Mus musculus Prss23 (Serine protease 23) [Q9D6X6]

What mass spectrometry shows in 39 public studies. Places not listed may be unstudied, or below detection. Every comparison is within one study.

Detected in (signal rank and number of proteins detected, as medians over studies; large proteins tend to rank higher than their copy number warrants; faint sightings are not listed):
* podocytes	#270 of 7400 (1 study)
* lung fibroblasts	#810 of 7100 (1 study)
* cerebrospinal fluid	#770 of 1900 (3 studies, 580 to 990)
* embryonic fibroblasts	#2200 of 6400 (10 studies, middle half 1400 to 2900)
* nucleus pulposus	#2000 of 4300 (1 study)
* cortico-hippocampal neurons	#2100 of 4000 (1 study)
* pericytes	#2500 of 5000 (1 study)
* NCU10K cells	#2100 of 3600 (1 study)
* skin fibroblasts	#2600 of 5400 (1 study)
* thoracic aorta	#3900 of 7900 (1 study)
* MEF cells	#3300 of 5100 (1 study)
* pancreatic islets	#4900 of 8500 (2 studies, 4000 to 5800)
* C2C12 cells	#4700 of 7200 (1 study)

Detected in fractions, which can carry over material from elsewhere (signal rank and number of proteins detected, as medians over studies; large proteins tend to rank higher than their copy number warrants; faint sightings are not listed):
* dermal fibroblasts, extracellular matrix	#23 of 250 (1 study)
* astrocytes, culture medium	#390 of 3400 (1 study)
* dermal microvascular endothelial cells, extracellular vesicles	#780 of 3300 (1 study)
* cancer-associated fibroblasts, culture medium	#980 of 3400 (1 study)

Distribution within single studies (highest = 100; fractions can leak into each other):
* fractions of 4T1 cells: small extracellular vesicles 100, 2800 g pellet 21, blebbisomes 14, motile vesicles 12, down to large extracellular vesicles 12

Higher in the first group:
* low-quality vs standard-quality feeder layer, medium at 6 h — conditioned medium of lethally irradiated mouse 3T3-J2 fibroblast feeder cells — 7.7-fold (n=3)
* low-quality vs standard-quality feeder layer, medium at 16 h — conditioned medium of lethally irradiated mouse 3T3-J2 fibroblast feeder cells — 3.7-fold (n=3)
* CYLD-deficient vs wild-type, day 3 of reprogramming — mouse embryonic fibroblasts and early iPSC colonies during reprogramming with Yamanaka factors — 11-fold (n=3)
* CYLD-deficient vs wild-type, day 4 of reprogramming — mouse embryonic fibroblasts and early iPSC colonies during reprogramming with Yamanaka factors — 3.4-fold (n=3)
* 50 nM rapamycin (40 h) vs DMSO in control cells — mouse EPP2 pancreatic cancer cells with doxycycline-induced Cas9 — 1.7-fold (n=5)
* Ctu1 knockout vs control, both with 50 nM rapamycin — mouse EPP2 pancreatic cancer cells with doxycycline-induced Cas9 — 1.5-fold (n=5)
* Elp3 knockout vs control, both with 50 nM rapamycin — mouse EPP2 pancreatic cancer cells with doxycycline-induced Cas9 — 1.8-fold (n=5)
* 50 nM rapamycin (40 h) vs DMSO in Ctu1 knockout cells — mouse EPP2 pancreatic cancer cells with doxycycline-induced Cas9 — 1.9-fold (n=5)
* 50 nM rapamycin (40 h) vs DMSO in Elp3 knockout cells — mouse EPP2 pancreatic cancer cells with doxycycline-induced Cas9 — 1.9-fold (n=5)
* homozygous Pdx1 P33T mutation vs wild type — isolated pancreatic islets of 14-week-old male chow-fed C57BL/6N mice, cultured 24-48 h — 2-fold (n=6)
* iRhom1 knockout vs wild type — secretome of primary mouse neurons in culture — 1.8-fold (n=6)
* smooth muscle-specific LRP1 knockout vs wild type — superior mesenteric artery of 14-week-old mice — quantified only in LRP1 knockout (n=4)

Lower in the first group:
* trametinib plus nintedanib (3 days) vs untreated — secreted proteins in concentrated culture supernatant of mouse 9091 pancreatic cancer cells — 1.9-fold (n=3)
* oxaliplatin (50 uM, 48 h) vs vehicle — cultured dorsal root ganglion explants of adult wild-type mice — quantified only in Vehicle (n=4)
* oxaliplatin (25 uM, 48 h) vs vehicle — cultured dorsal root ganglion explants of adult wild-type mice — quantified only in Vehicle (n=4)
* day 3 vs day 0 of reprogramming, wild-type — mouse embryonic fibroblasts and early iPSC colonies during reprogramming with Yamanaka factors — 5.8-fold (n=3)
* day 21 vs day 7 of osteogenic differentiation — matrix vesicles isolated from extracellular matrix of MC3T3-E1 mouse osteoblast cultures — 4.5-fold (n=3)
* Erk1 R84H vs wild-type Erk1, day 3 — NIH3T3 mouse fibroblast stable clones expressing human Erk1 — 2-fold (n=3)
* voluntary wheel running vs sedentary, female mice at ZT16 — quadriceps muscle of young mice — 1.7-fold (n=3)

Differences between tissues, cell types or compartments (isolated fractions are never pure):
* MoVes vs small EVs — extracellular vesicles from mouse 4T1 breast cancer cells — 7.3-fold lower (n=3)